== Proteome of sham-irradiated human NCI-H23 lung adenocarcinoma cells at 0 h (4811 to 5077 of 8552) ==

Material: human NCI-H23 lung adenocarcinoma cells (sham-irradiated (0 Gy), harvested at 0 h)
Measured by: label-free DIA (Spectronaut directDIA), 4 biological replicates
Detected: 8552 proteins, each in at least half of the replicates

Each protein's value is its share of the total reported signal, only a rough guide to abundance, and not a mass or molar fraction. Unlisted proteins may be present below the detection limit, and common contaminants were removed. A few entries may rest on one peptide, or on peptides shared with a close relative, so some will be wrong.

CYB561A3 (Lysosomal membrane ascorbate-dependent ferrireductase CYB561A3) [Q8NBI2]: 12 ppm; LRCH3 (DISP complex protein LRCH3) [Q96II8]: 12 ppm; SLC25A29 (Mitochondrial basic amino acids transporter) [Q8N8R3]: 12 ppm; SELENOI (Ethanolaminephosphotransferase 1) [Q9C0D9]: 12 ppm; MAPK1IP1L (MAPK-interacting and spindle-stabilizing protein-like) [Q8NDC0]: 12 ppm; PDZD11 (PDZ domain-containing protein 11) [Q5EBL8]: 12 ppm; CLSTN1 (Calsyntenin-1) [O94985]: 12 ppm; EIF2AK3 (Eukaryotic translation initiation factor 2-alpha kinase 3) [Q9NZJ5]: 12 ppm; SLC41A3 (Solute carrier family 41 member 3) [Q96GZ6]: 12 ppm; ORAI1 (Calcium release-activated calcium channel protein 1) [Q96D31]: 12 ppm; ZNF24 (Zinc finger protein 24) [P17028]: 12 ppm; MCM3AP (Germinal-center associated nuclear protein) [O60318]: 12 ppm; RUSC1 (AP-4 complex accessory subunit RUSC1) [Q9BVN2]: 12 ppm.
FMNL1 (Formin-like protein 1) [O95466]: 12 ppm; SPDL1 (Protein Spindly) [Q96EA4]: 12 ppm; FDFT1 (Squalene synthase) [P37268]: 12 ppm; GDA (Guanine deaminase) [Q9Y2T3]: 12 ppm; SETD2 (Histone-lysine N-methyltransferase SETD2) [Q9BYW2]: 12 ppm; RNF149 (E3 ubiquitin-protein ligase RNF149) [Q8NC42]: 12 ppm; PCIF1 (mRNA (2'-O-methyladenosine-N(6)-)-methyltransferase) [Q9H4Z3]: 12 ppm; CSNK2A2 (Casein kinase II subunit alpha') [P19784]: 12 ppm; PPP1R11 (E3 ubiquitin-protein ligase PPP1R11) [O60927]: 12 ppm; COASY (Bifunctional coenzyme A synthase) [Q13057]: 12 ppm; GTF2IRD1 (General transcription factor II-I repeat domain-containing protein 1) [Q9UHL9]: 12 ppm; LAMTOR3 (Ragulator complex protein LAMTOR3) [Q9UHA4]: 12 ppm; LRR1 (Leucine-rich repeat protein 1) [Q96L50]: 12 ppm.
POLE2 (DNA polymerase epsilon subunit 2) [P56282]: 12 ppm; ACTR8 (Actin-related protein 8) [Q9H981]: 12 ppm; RABEPK (Rab9 effector protein with kelch motifs) [Q7Z6M1]: 12 ppm; CDC42BPB (non-specific serine/threonine protein kinase) [H0YLY0]: 12 ppm; PGAP2 (Acyltransferase PGAP2) [Q9UHJ9]: 12 ppm; ADO (2-aminoethanethiol dioxygenase) [Q96SZ5]: 12 ppm; TAF8 (Transcription initiation factor TFIID subunit 8) [Q7Z7C8]: 12 ppm; SPG21 (Maspardin) [Q9NZD8]: 12 ppm; SLC35B3 (Adenosine 3'-phospho 5'-phosphosulfate transporter 2) [Q9H1N7]: 12 ppm; DHFR (Dihydrofolate reductase) [P00374]: 12 ppm; NOTCH1 (Neurogenic locus notch homolog protein 1) [P46531]: 12 ppm; POLB (DNA polymerase beta) [P06746]: 12 ppm; CKLF (Chemokine-like factor) [Q9UBR5]: 12 ppm.
TUT1 (Speckle targeted PIP5K1A-regulated poly(A) polymerase) [Q9H6E5]: 12 ppm; INO80C (INO80 complex subunit C) [Q6PI98]: 12 ppm; RPF1 (Ribosome production factor 1) [Q9H9Y2]: 12 ppm; ST7 (Suppressor of tumorigenicity 7 protein) [Q9NRC1]: 12 ppm; CENPV (Centromere protein V) [Q7Z7K6]: 12 ppm; NFATC2IP (NFATC2-interacting protein) [Q8NCF5]: 12 ppm; ARSA (Arylsulfatase A) [P15289]: 12 ppm; PLIN2 (Perilipin-2) [Q99541]: 12 ppm; CAPN7 (Calpain-7) [Q9Y6W3]: 12 ppm; UBR3 (E3 ubiquitin-protein ligase UBR3) [Q6ZT12]: 12 ppm; MICU2 (Calcium uptake protein 2, mitochondrial) [Q8IYU8]: 12 ppm; FIS1 (Mitochondrial fission 1 protein) [Q9Y3D6]: 12 ppm; GABARAPL2 (Gamma-aminobutyric acid receptor-associated protein-like 2) [P60520]: 12 ppm.
ECT2 (Protein ECT2) [Q9H8V3]: 12 ppm; NKAP (NF-kappa-B-activating protein) [Q8N5F7]: 12 ppm; PYCARD (Apoptosis-associated speck-like protein containing a CARD) [Q9ULZ3]: 12 ppm; NUP42 (Nucleoporin NUP42) [O15504]: 12 ppm; YY1AP1 (YY1-associated protein 1) [Q9H869]: 12 ppm; KIZ (Centrosomal protein kizuna) [A0A087WTH3]: 12 ppm; DCAF7 (DDB1- and CUL4-associated factor 7) [P61962]: 12 ppm; PDXDC1 (Pyridoxal-dependent decarboxylase domain-containing protein 1) [Q6P996]: 12 ppm; CHD1 (Chromodomain-helicase-DNA-binding protein 1) [O14646]: 12 ppm; MTERF1 (Transcription termination factor 1, mitochondrial) [Q99551]: 12 ppm; BDH2 (Dehydrogenase/reductase SDR family member 6) [Q9BUT1]: 12 ppm; UHRF2 (E3 ubiquitin-protein ligase UHRF2) [Q96PU4]: 12 ppm; MTMR12 (Myotubularin-related protein 12) [Q9C0I1]: 12 ppm.
PDF (Peptide deformylase, mitochondrial) [Q9HBH1]: 12 ppm; ASPSCR1 (Tether containing UBX domain for GLUT4) [Q9BZE9]: 12 ppm; AJUBA (LIM domain-containing protein ajuba) [Q96IF1]: 12 ppm; PNISR (Arginine/serine-rich protein PNISR) [Q8TF01]: 12 ppm; GMNN (Geminin) [O75496]: 12 ppm; LSM2 (U6 snRNA-associated Sm-like protein LSm2) [Q9Y333]: 12 ppm; UBE2G1 (Ubiquitin-conjugating enzyme E2 G1) [P62253]: 12 ppm; TRIM27 (Zinc finger protein RFP) [P14373]: 12 ppm; ITPRID2 (Protein ITPRID2) [P28290]: 12 ppm; CDYL (Chromodomain Y-like protein) [Q9Y232]: 12 ppm; MAP2K4 (Dual specificity mitogen-activated protein kinase kinase 4) [P45985]: 12 ppm; MTFR1 (Mitochondrial fission regulator 1) [Q15390]: 12 ppm; WDR74 (WD repeat-containing protein 74) [Q6RFH5]: 12 ppm.
TAPBPL (Tapasin-related protein) [Q9BX59]: 12 ppm; EGLN1 (Egl nine homolog 1) [Q9GZT9]: 12 ppm; VPS11 (Vacuolar protein sorting-associated protein 11 homolog) [A0A087WXL6]: 12 ppm; AMOTL2 (Angiomotin-like protein 2) [Q9Y2J4]: 12 ppm; MYH7 (Myosin-7) [P12883]: 12 ppm; BARD1 (BRCA1-associated RING domain protein 1) [Q99728]: 12 ppm; SHANK2 (SH3 and multiple ankyrin repeat domains protein 2) [Q9UPX8]: 12 ppm; GALNS (N-acetylgalactosamine-6-sulfatase) [P34059]: 12 ppm; GINS1 (DNA replication complex GINS protein PSF1) [Q14691]: 12 ppm; BLM (RecQ-like DNA helicase BLM) [P54132]: 12 ppm; BRWD1 (Bromodomain and WD repeat-containing protein 1) [Q9NSI6]: 12 ppm; POLR3F (DNA-directed RNA polymerase III subunit RPC6) [Q9H1D9]: 12 ppm; NME4 (Nucleoside diphosphate kinase, mitochondrial) [O00746]: 12 ppm.
BCL2L13 (Bcl-2-like protein 13) [Q9BXK5]: 12 ppm; TACC2 (Transforming acidic coiled-coil-containing protein 2) [O95359]: 12 ppm; OCIAD2 (OCIA domain-containing protein 2) [Q56VL3]: 12 ppm; OSBPL2 (Oxysterol-binding protein-related protein 2) [Q9H1P3]: 12 ppm; EZH2 (Histone-lysine N-methyltransferase EZH2) [Q15910]: 12 ppm; C6orf47 (Uncharacterized protein C6orf47) [O95873]: 12 ppm; UBASH3B (Ubiquitin-associated and SH3 domain-containing protein B) [Q8TF42]: 12 ppm; TOP3A (DNA topoisomerase 3-alpha) [Q13472]: 12 ppm; UBR5 (E3 ubiquitin-protein ligase UBR5) [O95071]: 12 ppm; STAU2 (Double-stranded RNA-binding protein Staufen homolog 2) [Q9NUL3]: 12 ppm; ITM2B (Integral membrane protein 2B) [Q9Y287]: 12 ppm; NCKIPSD (NCK-interacting protein with SH3 domain) [Q9NZQ3]: 12 ppm; SOS2 (Son of sevenless homolog 2) [Q07890]: 12 ppm.
TNPO2 (Transportin-2) [O14787]: 12 ppm; ADCY6 (Adenylate cyclase type 6) [O43306]: 12 ppm; TRAM2 (Translocating chain-associated membrane protein 2) [Q15035]: 12 ppm; MMTAG2 (Multiple myeloma tumor-associated protein 2) [Q9BU76]: 12 ppm; EHD3 (EH domain-containing protein 3) [Q9NZN3]: 12 ppm; MRPL42 (Large ribosomal subunit protein mL42) [Q9Y6G3]: 12 ppm; SLC9A1 (Sodium/hydrogen exchanger 1) [P19634]: 12 ppm; INIP (SOSS complex subunit C) [Q9NRY2]: 12 ppm; RRM1 (Ribonucleoside-diphosphate reductase large subunit) [P23921]: 12 ppm; RAP2C (Ras-related protein Rap-2c) [Q9Y3L5]: 12 ppm; PKD2 (Polycystin-2) [Q13563]: 12 ppm; ATP11B (Phospholipid-transporting ATPase IF) [Q9Y2G3]: 12 ppm; ARMC6 (Armadillo repeat-containing protein 6) [Q6NXE6]: 12 ppm.
NSMCE2 (E3 SUMO-protein ligase NSE2) [Q96MF7]: 12 ppm; TMED8 (Protein TMED8) [Q6PL24]: 12 ppm; TMEM181 (Transmembrane protein 181) [Q9P2C4]: 12 ppm; DDAH1 (N(G),N(G)-dimethylarginine dimethylaminohydrolase 1) [O94760]: 12 ppm; NHS (Actin remodeling regulator NHS) [Q6T4R5]: 12 ppm; SNX4 (Sorting nexin-4) [O95219]: 12 ppm; GPT2 (Alanine aminotransferase 2) [Q8TD30]: 12 ppm; MIS12 (Protein MIS12 homolog) [Q9H081]: 12 ppm; GPN3 (GPN-loop GTPase 3) [Q9UHW5]: 12 ppm; RALGAPB (Ral GTPase-activating protein subunit beta) [Q86X10]: 12 ppm; OLR1 (Oxidized low-density lipoprotein receptor 1) [P78380]: 12 ppm; AXL (Tyrosine-protein kinase receptor UFO) [P30530]: 12 ppm; SAMHD1 (Deoxynucleoside triphosphate triphosphohydrolase SAMHD1) [Q9Y3Z3]: 12 ppm.
AP3S1 (AP-3 complex subunit sigma-1) [Q92572]: 12 ppm; CCDC66 (Coiled-coil domain-containing protein 66) [A2RUB6]: 12 ppm; METTL3 (N(6)-adenosine-methyltransferase catalytic subunit METTL3) [Q86U44]: 12 ppm; PDZD8 (PDZ domain-containing protein 8) [Q8NEN9]: 12 ppm; ZMIZ2 (Zinc finger MIZ domain-containing protein 2) [Q8NF64]: 12 ppm; TAX1BP1 (Tax1-binding protein 1) [Q86VP1]: 12 ppm; SMIM8 (Small integral membrane protein 8) [Q96KF7]: 12 ppm; MOV10 (Helicase MOV-10) [Q9HCE1]: 12 ppm; TYK2 (Non-receptor tyrosine-protein kinase TYK2) [P29597]: 12 ppm; ME3 (NADP-dependent malic enzyme, mitochondrial) [Q16798]: 12 ppm; MRPS18C (Small ribosomal subunit protein bS18m) [Q9Y3D5]: 12 ppm; HDHD2 (Haloacid dehalogenase-like hydrolase domain-containing protein 2) [Q9H0R4]: 12 ppm; MTFR1L (Mitochondrial fission regulator 1-like) [Q9H019]: 12 ppm.
DHX38 (Pre-mRNA-splicing factor ATP-dependent RNA helicase PRP16) [Q92620]: 12 ppm; RB1CC1 (RB1-inducible coiled-coil protein 1) [Q8TDY2]: 12 ppm; STX2 (Syntaxin-2) [P32856]: 12 ppm; MSMO1 (Methylsterol monooxygenase 1) [Q15800]: 12 ppm; FGFR1OP2 (FGFR1 oncogene partner 2) [Q9NVK5]: 12 ppm; EAF1 (ELL-associated factor 1) [Q96JC9]: 12 ppm; RAVER2 (Ribonucleoprotein PTB-binding 2) [Q9HCJ3]: 12 ppm; UBL7 (Ubiquitin-like protein 7) [Q96S82]: 12 ppm; UTP23 (rRNA-processing protein UTP23 homolog) [Q9BRU9]: 12 ppm; DNAJB4 (DnaJ homolog subfamily B member 4) [Q9UDY4]: 12 ppm; METTL5 (rRNA N(6)-adenosine-methyltransferase METTL5) [Q9NRN9]: 12 ppm; FRA10AC1 (Protein FRA10AC1) [Q70Z53]: 12 ppm; RTN2 (Reticulon-2) [O75298]: 12 ppm.
TASOR2 (Protein TASOR 2) [Q5VWN6]: 12 ppm; CDKN2AIP (CDKN2A-interacting protein) [Q9NXV6]: 12 ppm; GGA2 (Golgi associated, gamma adaptin ear containing, ARF binding protein 2) [H3BMM6]: 12 ppm; ARFIP2 (Arfaptin-2) [P53365]: 12 ppm; FAM241A (Uncharacterized protein FAM241A) [Q8N8J7]: 12 ppm; CHEK2 (Serine/threonine-protein kinase Chk2) [O96017]: 12 ppm; ABCC3 (ATP-binding cassette sub-family C member 3) [O15438]: 12 ppm; ARHGEF10 (Rho guanine nucleotide exchange factor 10) [O15013]: 12 ppm; HIF1AN (Hypoxia-inducible factor 1-alpha inhibitor) [Q9NWT6]: 12 ppm; SEC61A2 (Protein transport protein Sec61 subunit alpha isoform 2) [Q9H9S3]: 12 ppm; TRIAP1 (TP53-regulated inhibitor of apoptosis 1) [O43715]: 12 ppm; GTF2H1 (General transcription factor IIH subunit 1) [P32780]: 12 ppm; FOXC1 (Forkhead box protein C1) [Q12948]: 12 ppm.
CSNK1E (Casein kinase I isoform epsilon) [P49674]: 11 ppm; CDC123 (Translation initiation factor eIF2 assembly protein) [O75794]: 11 ppm; SPO11 (Meiotic recombination protein SPO11) [Q9Y5K1]: 11 ppm; EDEM3 (ER degradation-enhancing alpha-mannosidase-like protein 3) [Q9BZQ6]: 11 ppm; SRF (Serum response factor) [P11831]: 11 ppm; TCTN3 (Tectonic-3) [Q6NUS6]: 11 ppm; YPEL5 (Protein yippee-like 5) [P62699]: 11 ppm; DDRGK1 (DDRGK domain-containing protein 1) [Q96HY6]: 11 ppm; UACA (Uveal autoantigen with coiled-coil domains and ankyrin repeats) [Q9BZF9]: 11 ppm; DSTN (Destrin) [P60981]: 11 ppm; SMURF2 (E3 ubiquitin-protein ligase SMURF2) [Q9HAU4]: 11 ppm; XXYLT1 (Xyloside xylosyltransferase 1) [Q8NBI6]: 11 ppm; ANAPC16 (Anaphase-promoting complex subunit 16) [Q96DE5]: 11 ppm.
POLR2M (DNA-directed RNA polymerase II subunit GRINL1A, isoforms 4/5) [Q6EEV4]: 11 ppm; KCTD15 (BTB/POZ domain-containing protein KCTD15) [Q96SI1]: 11 ppm; FN3KRP (Ketosamine-3-kinase) [Q9HA64]: 11 ppm; NOL8 (Nucleolar protein 8) [Q76FK4]: 11 ppm; TLE3 (TLE family member 3, transcriptional corepressor) [H0YL70]: 11 ppm; XPO6 (Exportin-6) [Q96QU8]: 11 ppm; B3GNT2 (N-acetyllactosaminide beta-1,3-N-acetylglucosaminyltransferase 2) [Q9NY97]: 11 ppm; USP31 (Ubiquitin carboxyl-terminal hydrolase 31) [Q70CQ4]: 11 ppm; TTC9C (Tetratricopeptide repeat protein 9C) [Q8N5M4]: 11 ppm; HPS6 (BLOC-2 complex member HPS6) [Q86YV9]: 11 ppm; TBC1D8B (TBC1 domain family member 8B) [Q0IIM8]: 11 ppm; ERRFI1 (ERBB receptor feedback inhibitor 1) [Q9UJM3]: 11 ppm; UBE2O ((E3-independent) E2 ubiquitin-conjugating enzyme) [Q9C0C9]: 11 ppm.
ATM (Serine-protein kinase ATM) [Q13315]: 11 ppm; TWSG1 (Twisted gastrulation protein homolog 1) [Q9GZX9]: 11 ppm; CYTH1 (Cytohesin-1) [Q15438]: 11 ppm; DCTD (Deoxycytidylate deaminase) [P32321]: 11 ppm; JMJD6 (Bifunctional arginine demethylase and lysyl-hydroxylase JMJD6) [Q6NYC1]: 11 ppm; MPV17L2 (Mpv17-like protein 2) [Q567V2]: 11 ppm; MTMR6 (Phosphatidylinositol-3,5-bisphosphate 3-phosphatase MTMR6) [Q9Y217]: 11 ppm; HDDC2 (5'-deoxynucleotidase HDDC2) [Q7Z4H3]: 11 ppm; DTNBP1 (Dysbindin) [Q96EV8]: 11 ppm; TSC2 (Tuberin) [P49815]: 11 ppm; RPUSD2 (Pseudouridylate synthase RPUSD2) [Q8IZ73]: 11 ppm; RNASEH1 (Ribonuclease H1) [O60930]: 11 ppm; WDR55 (WD repeat-containing protein 55) [Q9H6Y2]: 11 ppm.
CDK4 (Cyclin-dependent kinase 4) [P11802]: 11 ppm; PALS1 (Protein PALS1) [Q8N3R9]: 11 ppm; ZFC3H1 (Zinc finger C3H1 domain-containing protein) [O60293]: 11 ppm; SKA3 (Spindle and kinetochore-associated protein 3) [Q8IX90]: 11 ppm; PPIL4 (Peptidyl-prolyl cis-trans isomerase-like 4) [Q8WUA2]: 11 ppm; SLC25A46 (Mitochondrial outer membrane protein SLC25A46) [Q96AG3]: 11 ppm; CMTM3 (CKLF-like MARVEL transmembrane domain-containing protein 3) [Q96MX0]: 11 ppm; PPP1R9B (Neurabin-2) [Q96SB3]: 11 ppm; SPATS2 (Spermatogenesis-associated serine-rich protein 2) [Q86XZ4]: 11 ppm; TRAPPC11 (Trafficking protein particle complex subunit 11) [Q7Z392]: 11 ppm; ARFGEF1 (Brefeldin A-inhibited guanine nucleotide-exchange protein 1) [Q9Y6D6]: 11 ppm; SELENOK (Selenoprotein K) [Q9Y6D0]: 11 ppm; ETV6 (Transcription factor ETV6) [P41212]: 11 ppm.
BOK (Bcl-2-related ovarian killer protein) [Q9UMX3]: 11 ppm; TRMT2B (tRNA (uracil-5-)-methyltransferase homolog B) [Q96GJ1]: 11 ppm; TEX30 (Testis-expressed protein 30) [Q5JUR7]: 11 ppm; CLU (Clusterin) [P10909]: 11 ppm; NRP2 (Neuropilin-2) [O60462]: 11 ppm; FOSL1 (Fos-related antigen 1) [P15407]: 11 ppm; TMEM185B (Transmembrane protein 185B) [Q9H7F4]: 11 ppm; ZNF384 (Zinc finger protein 384) [Q8TF68]: 11 ppm; CENATAC (Centrosomal AT-AC splicing factor) [Q86UT8]: 11 ppm; XIAP (E3 ubiquitin-protein ligase XIAP) [P98170]: 11 ppm; ERBIN (Erbin) [Q96RT1]: 11 ppm; SORBS3 (Vinexin) [O60504]: 11 ppm; TP53BP2 (Apoptosis-stimulating of p53 protein 2) [Q13625]: 11 ppm.
BARGIN (Bargin) [Q6ZT62]: 11 ppm; LGALS8 (Galectin-8) [O00214]: 11 ppm; SLC25A30 (Kidney mitochondrial carrier protein 1) [Q5SVS4]: 11 ppm; POLA1 (DNA polymerase alpha catalytic subunit) [P09884]: 11 ppm; WDR13 (WD repeat-containing protein 13) [Q9H1Z4]: 11 ppm; PDCD2L (Programmed cell death protein 2-like) [Q9BRP1]: 11 ppm; SMG5 (Nonsense-mediated mRNA decay factor SMG5) [Q9UPR3]: 11 ppm; ANKZF1 (tRNA endonuclease ANKZF1) [Q9H8Y5]: 11 ppm; GTF2H3 (General transcription factor IIH subunit 3) [Q13889]: 11 ppm; NCOA3 (Nuclear receptor coactivator 3) [Q9Y6Q9]: 11 ppm; NEPRO (Nucleolus and neural progenitor protein) [Q6NW34]: 11 ppm; TMEM184B (Transmembrane protein 184B) [Q9Y519]: 11 ppm; APOL2 (Apolipoprotein L2) [J3KQL8]: 11 ppm.
ARAP1 (Arf-GAP with Rho-GAP domain, ANK repeat and PH domain-containing protein 1) [Q96P48]: 11 ppm; PTBP2 (Polypyrimidine tract-binding protein 2) [Q9UKA9]: 11 ppm; MIDEAS (Mitotic deacetylase associated SANT domain protein) [A0A1C7CYX1]: 11 ppm; XYLT2 (Xylosyltransferase 2) [Q9H1B5]: 11 ppm; HMG20B (SWI/SNF-related matrix-associated actin-dependent regulator of chromatin subfamily E member 1-related) [Q9P0W2]: 11 ppm; LLGL1 (Lethal(2) giant larvae protein homolog 1) [Q15334]: 11 ppm; SMAD3 (Mothers against decapentaplegic homolog 3) [P84022]: 11 ppm; TNC (Tenascin) [P24821]: 11 ppm; USP12 (Ubiquitin carboxyl-terminal hydrolase 12) [O75317]: 11 ppm; KIAA1143 (Uncharacterized protein KIAA1143) [Q96AT1]: 11 ppm; RELB (Transcription factor RelB) [Q01201]: 11 ppm; IGF2BP2 (Insulin-like growth factor 2 mRNA-binding protein 2) [Q9Y6M1]: 11 ppm; DKK1 (Dickkopf-related protein 1) [O94907]: 11 ppm.
PLCG1 (1-phosphatidylinositol 4,5-bisphosphate phosphodiesterase gamma-1) [P19174]: 11 ppm; LAMB2 (Laminin subunit beta-2) [P55268]: 11 ppm; CCDC186 (Coiled-coil domain-containing protein 186) [Q7Z3E2]: 11 ppm; NADSYN1 (Glutamine-dependent NAD(+) synthetase) [Q6IA69]: 11 ppm; GLT8D1 (Glycosyltransferase 8 domain-containing protein 1) [Q68CQ7]: 11 ppm; ARHGEF12 (Rho guanine nucleotide exchange factor 12) [Q9NZN5]: 11 ppm; SLC16A7 (Monocarboxylate transporter 2) [O60669]: 11 ppm.